# efp Elongation factor P, Pseudomonas putida

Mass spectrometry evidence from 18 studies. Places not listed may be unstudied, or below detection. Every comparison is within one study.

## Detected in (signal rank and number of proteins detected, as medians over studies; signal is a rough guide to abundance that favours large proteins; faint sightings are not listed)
• cultured cells; #100 of 2000 (17 studies, middle half 70 to 120)

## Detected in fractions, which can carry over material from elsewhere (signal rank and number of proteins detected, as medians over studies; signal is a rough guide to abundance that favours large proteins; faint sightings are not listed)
• cultured cells, culture medium; #110 of 470 (1 study)
• cultured cells, membranes; #530 of 2400 (1 study)

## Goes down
• Pseudomonas putida KT2440 wild-type strain cultures | acetate vs glucose as carbon source | 4.1× (n=3)
• Pseudomonas putida KT2440 wild-type strain cultures | glucose with acetate vs glucose alone | 1.7× (n=3)
• genome-reduced Pseudomonas putida KT2440 SEM1.4 cells grown on acetate minimal medium | acetate-evolved clone vs parental strain, both grown in 100 mM acetate | 3× (n=4)
• genome-reduced Pseudomonas putida KT2440 SEM1.4 cells grown on acetate minimal medium | gacA E197K and fabB L77P double mutant vs parental strain, both grown in 100 mM acetate | 2.4× (n=4)